**Dse, Dermatan sulfate epimerase in Rattus norvegicus**

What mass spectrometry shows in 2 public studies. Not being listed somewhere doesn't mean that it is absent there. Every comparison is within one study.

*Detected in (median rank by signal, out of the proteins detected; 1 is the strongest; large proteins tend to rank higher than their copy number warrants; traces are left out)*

- bone marrow mesenchymal stromal cells  rank 2100 of 7300 (1 study)

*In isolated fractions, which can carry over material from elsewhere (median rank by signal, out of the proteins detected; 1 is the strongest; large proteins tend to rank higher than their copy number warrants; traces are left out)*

- L6 myoblasts, membranes  rank 1100 of 6200 (1 study)

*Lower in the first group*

- 3 days of differentiation vs undifferentiated myoblasts [membrane-enriched fraction of rat L6 myoblast cell line differentiated into myotubes]: 2.1× (n=3)
- 7-day myotubes vs undifferentiated myoblasts [membrane-enriched fraction of rat L6 myoblast cell line differentiated into myotubes]: 3.2× (n=3)